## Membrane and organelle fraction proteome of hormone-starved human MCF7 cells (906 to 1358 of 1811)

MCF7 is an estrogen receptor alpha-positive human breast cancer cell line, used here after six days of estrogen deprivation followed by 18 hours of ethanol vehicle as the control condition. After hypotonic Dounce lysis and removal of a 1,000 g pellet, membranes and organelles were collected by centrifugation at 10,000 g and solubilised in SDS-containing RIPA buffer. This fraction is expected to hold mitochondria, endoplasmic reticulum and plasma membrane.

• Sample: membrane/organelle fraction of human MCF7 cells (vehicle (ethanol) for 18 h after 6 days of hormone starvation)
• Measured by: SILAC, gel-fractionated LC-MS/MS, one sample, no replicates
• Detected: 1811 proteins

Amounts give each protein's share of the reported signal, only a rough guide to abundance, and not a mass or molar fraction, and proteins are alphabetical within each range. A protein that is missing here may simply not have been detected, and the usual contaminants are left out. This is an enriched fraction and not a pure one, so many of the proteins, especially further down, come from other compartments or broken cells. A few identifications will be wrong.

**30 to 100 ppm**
• ABI1 – Abl interactor 1
• ACAA1 – 3-ketoacyl-CoA thiolase, peroxisomal
• ACADM – Medium-chain specific acyl-CoA dehydrogenase, mitochondrial
• ACADS – Short-chain specific acyl-CoA dehydrogenase, mitochondrial
• ACOT1/ACOT2 – Acyl-coenzyme A thioesterase 1
• ACOT9 – Acyl-coenzyme A thioesterase 9, mitochondrial
• ACSL3 – Fatty acid CoA ligase Acsl3
• ACSS3 – Acyl-CoA synthetase short-chain family member 3, mitochondrial
• ALDH1B1 – Aldehyde dehydrogenase X, mitochondrial
• ALG5 – Dolichyl-phosphate beta-glucosyltransferase
• ALYREF – THO complex subunit 4
• AP1B1 – AP-1 complex subunit beta-1
• AP2M1 – AP-2 complex subunit mu
• APOD – Apolipoprotein D
• ARF5 – ADP-ribosylation factor 5
• ARL3 – ADP-ribosylation factor-like protein 3
• ARMC10 – Armadillo repeat-containing protein 10
• ARMCX3 – Armadillo repeat-containing X-linked protein 3
• ARPC1B – Actin-related protein 2/3 complex subunit 1B
• ARPC5L – Actin-related protein 2/3 complex subunit 5-like protein
• ASAH1 – Acid ceramidase
• ATAD1 – Outer mitochondrial transmembrane helix translocase
• ATP5IF1 – ATPase inhibitor, mitochondrial
• ATP6AP1 – V-type proton ATPase subunit S1
• ATP6AP2 – Renin receptor
• ATP6V1E1 – V-type proton ATPase subunit E 1
• BAK1 – Bcl-2 homologous antagonist/killer
• BLVRB – Flavin reductase (NADPH)
• BZW1 – eIF5-mimic protein 2
• CA12 – Carbonic anhydrase 12
• CAB39 – Calcium-binding protein 39
• CACYBP – Calcyclin-binding protein
• CAD – Multifunctional protein CAD
• CAP1 – Adenylyl cyclase-associated protein 1
• CAPNS1 – Calpain small subunit 1
• CAPZA2 – F-actin-capping protein subunit alpha-2
• CARD19 – Caspase recruitment domain-containing protein 19
• CAV1 – Caveolin-1
• CBR4 – 3-oxoacyl-[acyl-carrier-protein] reductase
• CCDC90B – Coiled-coil domain-containing protein 90B, mitochondrial
• CCT2 – T-complex protein 1 subunit beta
• CCT4 – T-complex protein 1 subunit delta
• CCT7 – T-complex protein 1 subunit eta
• CD81 – CD81 antigen
• CD99 – CD99 antigen
• CDK1 – Cyclin-dependent kinase 1
• CDK5RAP3 – CDK5 regulatory subunit-associated protein 3
• CEACAM5/CEACAM8/CEACAM1 – Cell adhesion molecule CEACAM5
• CELSR2 – Cadherin EGF LAG seven-pass G-type receptor 2
• CGGBP1 – CGG triplet repeat-binding protein 1
• CHD4/CHD5 – Chromodomain-helicase-DNA-binding protein 4
• CHMP1A – Charged multivesicular body protein 1a
• CHMP6 – Charged multivesicular body protein 6
• CKMT1A/CKMT2 – Creatine kinase U-type, mitochondrial
• CLIC3 – Chloride intracellular channel protein 3
• CNNM4 – Metal transporter CNNM4
• COPE – Coatomer subunit epsilon
• COQ7 – NADPH-dependent 3-demethoxyubiquinone 3-hydroxylase, mitochondrial
• COX20 – Cytochrome c oxidase assembly protein COX20, mitochondrial
• COX6B1 – Cytochrome c oxidase subunit 6B1
• CSTB – Cystatin-B
• DAAM1 – Disheveled-associated activator of morphogenesis 1
• DBI – Acyl-CoA-binding protein
• DBT – Lipoamide acyltransferase component of branched-chain alpha-keto acid dehydrogenase complex, mitochondrial
• DDB1 – DNA damage-binding protein 1
• DDRGK1 – DDRGK domain-containing protein 1
• DDX39A/DDX39B – ATP-dependent RNA helicase DDX39A
• DDX6 – Probable ATP-dependent RNA helicase DDX6
• DENR – Density-regulated protein
• DHODH – Dihydroorotate dehydrogenase (quinone), mitochondrial
• DHRS7B – Dehydrogenase/reductase SDR family member 7B
• DIABLO – Diablo IAP-binding mitochondrial protein
• DNAJA1 – DnaJ homolog subfamily A member 1
• DNAJA3 – DnaJ homolog subfamily A member 3, mitochondrial
• DNAJC19 – Mitochondrial import inner membrane translocase subunit TIM14
• DNAJC3 – DnaJ homolog subfamily C member 3
• DNASE2 – Deoxyribonuclease-2-alpha
• DNLZ – DNL-type zinc finger protein
• DPP7 – Dipeptidyl peptidase 2
• DRAP1 – Dr1-associated corepressor
• DYNLRB1/DYNLRB2 – Dynein light chain roadblock-type 1
• EARS2 – Nondiscriminating glutamyl-tRNA synthetase EARS2, mitochondrial
• ECI2 – Enoyl-CoA delta isomerase 2
• EEF1A2 – Elongation factor 1-alpha 2
• EHD4 – EH domain-containing protein 4
• EIF3I – Eukaryotic translation initiation factor 3 subunit I
• ELOC – Elongin-C
• EMC10 – ER membrane protein complex subunit 10
• EPB41L5 – Band 4.1-like protein 5
• EPHA2 – Ephrin type-A receptor 2
• EPPK1 – Epiplakin
• EPS8L2 – Epidermal growth factor receptor kinase substrate 8-like protein 2
• ERBB2/EGFR/ERBB4 – Receptor tyrosine-protein kinase erbB-2
• ETF1 – Eukaryotic peptide chain release factor subunit 1
• EXOC2 – Exocyst complex component 2
• EXOC4 – Exocyst complex component 4
• EXOC8 – Exocyst complex component 8
• FAAH – Fatty-acid amide hydrolase 1
• FAF2 – FAS-associated factor 2
• FAM210A – Protein FAM210A
• FAU – Ubiquitin-like FUBI-ribosomal protein eS30 fusion protein
• FBL – rRNA 2'-O-methyltransferase fibrillarin
• FBP1 – Fructose-1,6-bisphosphatase 1
• FKBP4 – Peptidyl-prolyl cis-trans isomerase FKBP4
• FUNDC2 – FUN14 domain-containing protein 2
• FUT8 – Alpha-(1,6)-fucosyltransferase
• GADD45GIP1 – Large ribosomal subunit protein mL64
• GCDH – Glutaryl-CoA dehydrogenase, mitochondrial
• GDI2 – Rab GDP dissociation inhibitor beta
• GET4 – Golgi to ER traffic protein 4 homolog
• GLA – Alpha-galactosidase A
• GLO1 – Lactoylglutathione lyase
• GLRX5 – Glutaredoxin-related protein 5, mitochondrial
• GM2A – Ganglioside GM2 activator
• GOLGA7 – Golgin subfamily A member 7
• GOSR2 – Golgi SNAP receptor complex member 2
• GPD1L – Glycerol-3-phosphate dehydrogenase 1-like protein
• GPRC5A – Retinoic acid-induced protein 3
• GRB2 – Growth factor receptor-bound protein 2
• H1-3 – Histone H1.3
• HAGH – Hydroxyacylglutathione hydrolase, mitochondrial
• HCCS – Holocytochrome c-type synthase
• HDAC2 – Histone deacetylase 2
• HIBCH – 3-hydroxyisobutyryl-CoA hydrolase, mitochondrial
• HLA-A – HLA class I histocompatibility antigen, A alpha chain
• HNRNPC/HNRNPCL4/HNRNPCL1/… – Heterogeneous nuclear ribonucleoproteins C1/C2
• HNRNPK – Heterogeneous nuclear ribonucleoprotein K
• HNRNPM – Heterogeneous nuclear ribonucleoprotein M
• HPRT1 – Hypoxanthine-guanine phosphoribosyltransferase
• HSD17B8 – (3R)-3-hydroxyacyl-CoA dehydrogenase
• IGSF3 – Immunoglobulin superfamily member 3
• IPO4 – Importin-4
• ITGB4 – Integrin beta-4
• KIF23 – Kinesin-like protein KIF23
• KIF5B – Kinesin-1 heavy chain
• KRAS – GTPase KRas
• LAP3 – Cytosol aminopeptidase
• LASP1 – LIM and SH3 domain protein 1
• LEMD2 – LEM domain-containing protein 2
• LGALS3BP – Galectin-3-binding protein
• LIMA1 – LIM domain and actin-binding protein 1
• LIN7A – Protein lin-7 homolog A
• LMNB2 – Lamin-B2
• LRRC57 – Leucine-rich repeat-containing protein 57
• LYN – Tyrosine-protein kinase Lyn
• MAGED2 – Melanoma-associated antigen D2
• MAN1B1 – Endoplasmic reticulum mannosyl-oligosaccharide 1,2-alpha-mannosidase
• MAP2K2 – Dual specificity mitogen-activated protein kinase kinase 2
• MAPK3 – Mitogen-activated protein kinase 3
• MARK2/MARK3/MARK1 – Serine/threonine-protein kinase MARK2
• MAVS – Mitochondrial antiviral-signaling protein
• MBLAC2 – Acyl-coenzyme A thioesterase MBLAC2
• MDH1 – Malate dehydrogenase, cytoplasmic
• MECR – Enoyl-[acyl-carrier-protein] reductase, mitochondrial
• MGMT – Methylated-DNA--protein-cysteine methyltransferase
• MISP – Mitotic interactor and substrate of PLK1
• MISP3 – Uncharacterized protein MISP3
• MPG – DNA-3-methyladenine glycosylase
• MRPL10 – Large ribosomal subunit protein uL10m
• MRPL14 – Large ribosomal subunit protein uL14m
• MRPL18 – Large ribosomal subunit protein uL18m
• MRPL21 – Large ribosomal subunit protein bL21m
• MRPL22 – Large ribosomal subunit protein uL22m
• MRPL37 – Large ribosomal subunit protein mL37
• MRPL4 – Large ribosomal subunit protein uL4m
• MRPL40 – Large ribosomal subunit protein mL40
• MRPL42 – Large ribosomal subunit protein mL42
• MRPL44 – Large ribosomal subunit protein mL44
• MRPL45 – Large ribosomal subunit protein mL45
• MRPS11 – Small ribosomal subunit protein uS11m
• MRPS18A – Large ribosomal subunit protein mL66
• MRPS18B – Small ribosomal subunit protein mS40
• MRPS21 – Small ribosomal subunit protein bS21m
• MRPS27 – Small ribosomal subunit protein mS27
• MRPS33 – Small ribosomal subunit protein mS33
• MTHFS – 5-formyltetrahydrofolate cyclo-ligase
• MTIF2 – Translation initiation factor IF-2, mitochondrial
• NAPG – Gamma-soluble NSF attachment protein
• NCAPD2 – Condensin complex subunit 1
• NCAPG – Condensin complex subunit 3
• NCBP2AS2 – Protein NCBP2AS2
• NCLN – BOS complex subunit NCLN
• NDUFAB1 – Acyl carrier protein, mitochondrial
• NDUFAF4 – NADH dehydrogenase [ubiquinone] 1 alpha subcomplex assembly factor 4
• NDUFAF6 – NADH dehydrogenase (ubiquinone) complex I, assembly factor 6
• NDUFB6 – NADH dehydrogenase [ubiquinone] 1 beta subcomplex subunit 6
• NDUFB7 – NADH dehydrogenase [ubiquinone] 1 beta subcomplex subunit 7
• NFU1 – NFU1 iron-sulfur cluster scaffold homolog, mitochondrial
• NHERF2 – Na(+)/H(+) exchange regulatory cofactor NHE-RF2
• NHSL3 – NHS-like protein 3
• NPEPPS – Puromycin-sensitive aminopeptidase
• NPTN – Neuroplastin
• NTPCR – Cancer-related nucleoside-triphosphatase
• NUCB2 – Nucleobindin-2
• NUCKS1 – Nuclear ubiquitous casein and cyclin-dependent kinase substrate 1
• OARD1 – ADP-ribose glycohydrolase OARD1
• OCIAD2 – OCIA domain-containing protein 2
• OPA3 – Optic atrophy 3 protein
• ORMDL1/ORMDL2 – ORM1-like protein 1
• OS9 – Protein OS-9
• OXCT1 – Succinyl-CoA:3-ketoacid coenzyme A transferase 1, mitochondrial
• PCBD2 – Pterin-4-alpha-carbinolamine dehydratase 2
• PCMT1 – Protein-L-isoaspartate(D-aspartate) O-methyltransferase
• PDLIM1 – PDZ and LIM domain protein 1
• PDPR – Pyruvate dehydrogenase phosphatase regulatory subunit, mitochondrial
• PGAM1/PGAM2 – Phosphoglycerate mutase 1
• PIGS – GPI-anchor transamidase component PIGS
• PLCB4 – 1-phosphatidylinositol 4,5-bisphosphate phosphodiesterase beta-4
• PLGRKT – Plasminogen receptor (KT)
• POFUT1 – GDP-fucose protein O-fucosyltransferase 1
• PPP1R12A – Protein phosphatase 1 regulatory subunit 12A
• PSMA1 – Proteasome subunit alpha type-1
• PSMA3 – Proteasome subunit alpha type-3
• PSMA6 – Proteasome subunit alpha type-6
• PSMB2 – Proteasome subunit beta type-2
• PSMB4 – Proteasome subunit beta type-4
• PSMD6 – 26S proteasome non-ATPase regulatory subunit 6
• PTMA – Prothymosin alpha
• PTRH2 – Peptidyl-tRNA hydrolase 2, mitochondrial
• PUS1 – Pseudouridylate synthase 1 homolog
• PXMP4 – Peroxisomal membrane protein 4
• PYCR2 – Pyrroline-5-carboxylate reductase 2
• RAB13 – Ras-related protein Rab-13
• RAB25 – Ras-related protein Rab-25
• RAB27A – Ras-related protein Rab-27A
• RAB31 – Ras-related protein Rab-31
• RAB5B – Ras-related protein Rab-5B
• RAB9A – Ras-related protein Rab-9A
• RACK1 – Small ribosomal subunit protein RACK1
• RCN2 – Reticulocalbin-2
• RDH13 – Retinol dehydrogenase 13
• RPA2 – Replication protein A 32 kDa subunit
• RPL10/RPL10L – Large ribosomal subunit protein uL16
• RPL14 – Large ribosomal subunit protein eL14
• RPL18A – Large ribosomal subunit protein eL20
• RPL30 – Large ribosomal subunit protein eL30
• RPL5 – Large ribosomal subunit protein uL18
• RPS11 – Small ribosomal subunit protein uS17
• RPS12 – Small ribosomal subunit protein eS12
• RPS17 – Small ribosomal subunit protein eS17
• RPS23 – Small ribosomal subunit protein uS12
• RPS27/RPS27L – Small ribosomal subunit protein eS27
• RPS28 – Small ribosomal subunit protein eS28
• RPS5 – Small ribosomal subunit protein uS7
• RPSA – Small ribosomal subunit protein uS2
• RSU1 – Ras suppressor protein 1
• SARS1 – Serine--tRNA ligase, cytoplasmic
• SARS2 – Serine--tRNA ligase, mitochondrial
• SBDS – Ribosome maturation protein SBDS
• SCAMP1 – Secretory carrier-associated membrane protein 1
• SCPEP1 – Retinoid-inducible serine carboxypeptidase
• SCRIB – Protein scribble homolog
• SDF2L1 – Stromal cell-derived factor 2-like protein 1
• SDHD – Succinate dehydrogenase [ubiquinone] cytochrome b small subunit, mitochondrial
• SEC63 – Translocation protein SEC63 homolog
• SEL1L – Protein sel-1 homolog 1
• SELENOH – Selenoprotein H
• SELENOS – Selenoprotein S
• SERBP1 – SERPINE1 mRNA-binding protein 1
• SLC25A12 – Electrogenic aspartate/glutamate antiporter SLC25A12, mitochondrial
• SLC25A15 – Mitochondrial ornithine transporter 1
• SLC25A29 – Mitochondrial basic amino acids transporter
• SLC27A3 – Long-chain fatty acid transport protein 3
• SLC2A1 – Solute carrier family 2, facilitated glucose transporter member 1
• SLC38A1 – Sodium-coupled neutral amino acid symporter 1
• SLC6A6 – Sodium- and chloride-dependent taurine transporter
• SMC1A – Structural maintenance of chromosomes protein 1A
• SMC3 – Structural maintenance of chromosomes protein 3
• SND1 – Staphylococcal nuclease domain-containing protein 1
• SNX12 – Sorting nexin-12
• SNX3 – Sorting nexin-3
• SOD1 – Superoxide dismutase [Cu-Zn]
• SPTLC2 – Serine palmitoyltransferase 2
• SRP14 – Signal recognition particle 14 kDa protein
• STARD10 – START domain-containing protein 10
• STK26 – Serine/threonine-protein kinase 26
• STMN2/STMN1 – Stathmin-2
• STX12 – Syntaxin-12
• STX3 – Syntaxin-3
• STXBP2 – Syntaxin-binding protein 2
• SURF1 – Surfeit locus protein 1
• TIMM13 – Mitochondrial import inner membrane translocase subunit Tim13
• TIMM17B – Mitochondrial import inner membrane translocase subunit Tim17-B
• TIMM21 – Mitochondrial import inner membrane translocase subunit Tim21
• TIMM23 – Mitochondrial import inner membrane translocase subunit Tim23
• TIMM29 – Mitochondrial import inner membrane translocase subunit Tim29
• TJP1 – Tight junction protein 1
• TKT – Transketolase
• TM9SF1 – Transmembrane 9 superfamily member 1
• TM9SF4 – Transmembrane 9 superfamily member 4
• TMEM192 – Transmembrane protein 192
• TMEM65 – Transmembrane protein 65
• TMSB4X – Thymosin beta-4
• TNPO1 – Transportin-1
• TOMM70 – Mitochondrial import receptor subunit TOM70
• TOP2A – DNA topoisomerase 2-alpha
• TOR1A – Torsin-1A
• TP53I11 – Tumor protein p53-inducible protein 11
• TPD52L1 – Tumor protein D53
• TPM1 – Tropomyosin alpha-1 chain
• TSPAN15 – Tetraspanin-15
• UBE2K – Ubiquitin-conjugating enzyme E2 K
• UBE2M – NEDD8-conjugating enzyme Ubc12
• UBL4A – Ubiquitin-like protein 4A
• UQCC1 – Ubiquinol-cytochrome c reductase complex assembly factor 1
• UQCC2 – Ubiquinol-cytochrome c reductase complex assembly factor 2
• UQCC6 – Ubiquinol-cytochrome c reductase complex assembly factor 6
• VANGL1 – Vang-like protein 1
• VARS1 – Valine--tRNA ligase
• VASP – Vasodilator-stimulated phosphoprotein
• VCL – Vinculin
• VMA22 – Vacuolar ATPase assembly protein VMA22
• VPS25 – Vacuolar protein-sorting-associated protein 25
• VPS35 – Vacuolar protein sorting-associated protein 35
• VRK1 – Serine/threonine-protein kinase VRK1
• WASF2 – Actin-binding protein WASF2
• WFS1 – Wolframin
• YME1L1 – ATP-dependent zinc metalloprotease YME1L1
• ZNF787 – Zinc finger protein 787

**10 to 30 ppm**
• AARS1 – Alanine--tRNA ligase, cytoplasmic
• ACBD5 – Acyl-CoA-binding domain-containing protein 5
• ACOT8 – Acyl-coenzyme A thioesterase 8
• ACSF3 – Malonate--CoA ligase ACSF3, mitochondrial
• ADPGK – ADP-dependent glucokinase
• AK2 – Adenylate kinase 2, mitochondrial
• AKR7A2 – Aflatoxin B1 aldehyde reductase member 2
• ANP32B – Acidic leucine-rich nuclear phosphoprotein 32 family member B
• ANXA7 – Annexin A7
• ARL15 – ADP-ribosylation factor-like protein 15
• ARL6IP5 – PRA1 family protein 3
• ATAD3B – ATPase family AAA domain-containing protein 3B
• ATP6V0C – V-type proton ATPase 16 kDa proteolipid subunit c
• BAIAP2 – BAR/IMD domain-containing adapter protein 2
• BCS1L – Mitochondrial chaperone BCS1
• BZW2 – eIF5-mimic protein 1
• CADPS2 – Calcium-dependent secretion activator 2
• CHCHD6 – MICOS complex subunit MIC25
• CHMP2A – Charged multivesicular body protein 2a
• COG7 – Conserved oligomeric Golgi complex subunit 7
• COPA – Coatomer subunit alpha
• COPZ1 – Coatomer subunit zeta-1
• COQ6 – Ubiquinone biosynthesis monooxygenase COQ6, mitochondrial
• CORO1C – Coronin-1C
• COTL1 – Coactosin-like protein
• CUL1 – Cullin-1
• CUL3 – Cullin-3
• CYP20A1 – Cytochrome P450 20A1
• DCTN1 – Dynactin subunit 1
• DNAJB6/DNAJB3 – DnaJ homolog subfamily B member 6
• DTD1 – D-aminoacyl-tRNA deacylase 1
• ECE1 – Endothelin-converting enzyme 1
• EEF1E1 – Eukaryotic translation elongation factor 1 epsilon-1
• EFHD2 – EF-hand domain-containing protein D2
• EIF1/EIF1B – Eukaryotic translation initiation factor 1
• ENPP1 – Ectonucleotide pyrophosphatase/phosphodiesterase family member 1
• EPHB4/EPHB3 – Ephrin type-B receptor 4
• EXOC6 – Exocyst complex component 6
• FAM83H – Protein FAM83H
• FDFT1 – Squalene synthase
• FTH1 – Ferritin heavy chain
• GALNT3 – Polypeptide N-acetylgalactosaminyltransferase 3
• GALNT4 – Polypeptide N-acetylgalactosaminyltransferase 4
• GET3 – ATPase GET3
• GLS – Glutaminase kidney isoform, mitochondrial
• GMFB – Glia maturation factor beta
• GOLT1B – Vesicle transport protein GOT1B
• GPX4 – Phospholipid hydroperoxide glutathione peroxidase GPX4
• GRHPR – Glyoxylate reductase/hydroxypyruvate reductase
• GRSF1 – G-rich sequence factor 1
• GSTZ1 – Maleylacetoacetate isomerase
• HAX1 – HCLS1-associated protein X-1
• HCFC1 – Host cell factor 1
• HEBP1 – Heme-binding protein 1
• HINT3 – Adenosine 5'-monophosphoramidase HINT3
• HMGN2 – Non-histone chromosomal protein HMG-17
• IDI1 – Isopentenyl-diphosphate Delta-isomerase 1
• ILK – Scaffold protein ILK
• KDM1A – Lysine-specific histone demethylase 1A
• LACTB – Serine beta-lactamase-like protein LACTB, mitochondrial
• LACTB2 – Endoribonuclease LACTB2
• LGALS1 – Galectin-1
• MAOB/MAOA – Amine oxidase [flavin-containing] B
• MCEE – Methylmalonyl-CoA epimerase, mitochondrial
• MGME1 – Mitochondrial genome maintenance exonuclease 1
• MGST3 – Glutathione S-transferase 3, mitochondrial
• MIA3 – Transport and Golgi organization protein 1 homolog
• MRM3 – rRNA methyltransferase 3, mitochondrial
• MRPL2 – Large ribosomal subunit protein uL2m
• MRPL50 – Large ribosomal subunit protein mL50
• MRPS10 – Small ribosomal subunit protein uS10m
• MRPS35 – Small ribosomal subunit protein mS35
• MRTO4 – mRNA turnover protein 4 homolog
• NACC1 – Nucleus accumbens-associated protein 1
• NAMPT – Nicotinamide phosphoribosyltransferase
• NCAPH – Condensin complex subunit 2
• NRM – Nurim
• NUMA1 – Nuclear mitotic apparatus protein 1
• NUTF2 – Nuclear transport factor 2
• OTUB1 – Ubiquitin thioesterase OTUB1
• PHGDH – D-3-phosphoglycerate dehydrogenase
• PIGK – GPI-anchor transamidase
• PMPCB – Mitochondrial-processing peptidase subunit beta
• POLR2E – DNA-directed RNA polymerases I, II, and III subunit RPABC1
• PPP2CA/PPP2CB – Serine/threonine-protein phosphatase 2A catalytic subunit alpha isoform
• PRKCD – Protein kinase C delta type
• PRSS8 – Prostasin
• PSEN1 – Presenilin-1
• PSMA4 – Proteasome subunit alpha type-4
• PSMB3 – Proteasome subunit beta type-3
• PSMC6 – 26S proteasome regulatory subunit 10B
• PSMD10 – 26S proteasome non-ATPase regulatory subunit 10
• PSME3 – Proteasome activator complex subunit 3
• PTBP1 – Polypyrimidine tract-binding protein 1
• PTGES3 – Prostaglandin E synthase 3
• PTRH1 – Peptidyl-tRNA hydrolase
• RAB23 – Ras-related protein Rab-23
• RABAC1 – Prenylated Rab acceptor protein 1
• RANBP1 – Ran-specific GTPase-activating protein
• RARS1 – Arginine--tRNA ligase, cytoplasmic
• RBMX/RBMXL1 – RNA-binding motif protein, X chromosome
• RIDA – 2-iminobutanoate/2-iminopropanoate deaminase
• ROCK1 – Rho-associated protein kinase 1
• RPL29 – Large ribosomal subunit protein eL29
• RPL3 – Large ribosomal subunit protein uL3
• RPS10 – Small ribosomal subunit protein eS10
• RPS20 – Small ribosomal subunit protein uS10
• SCARB1 – Scavenger receptor class B member 1
• SCFD1 – Sec1 family domain-containing protein 1
• SFT2D3 – Vesicle transport protein SFT2C
• SGSH – N-sulphoglucosamine sulphohydrolase
• SLC25A40 – Mitochondrial glutathione transporter SLC25A40
• SLC39A6 – Zinc transporter ZIP6
• SNAPIN – SNARE-associated protein Snapin
• SQLE – Squalene monooxygenase
• SRI – Sorcin
• SYNCRIP – Heterogeneous nuclear ribonucleoprotein Q
• TAMM41 – Phosphatidate cytidylyltransferase, mitochondrial
• TBL2 – Transducin beta-like protein 2
• THYN1 – Thymocyte nuclear protein 1
• TIMMDC1 – Complex I assembly factor TIMMDC1, mitochondrial
• TMBIM6 – Bax inhibitor 1
• TMEM11 – Transmembrane protein 11, mitochondrial
• TOMM20 – Mitochondrial import receptor subunit TOM20 homolog
• TRAPPC3 – Trafficking protein particle complex subunit 3
• TSG101 – Tumor susceptibility gene 101 protein
• TSN – Translin
• TUBB3 – Tubulin beta-3 chain
• TXLNA – Alpha-taxilin
• TXNRD2 – Thioredoxin reductase 2, mitochondrial
• UBL3 – Ubiquitin-like protein 3
• UFM1 – Ubiquitin-fold modifier 1
• VAMP7 – Vesicle-associated membrane protein 7
• XPO5 – Exportin-5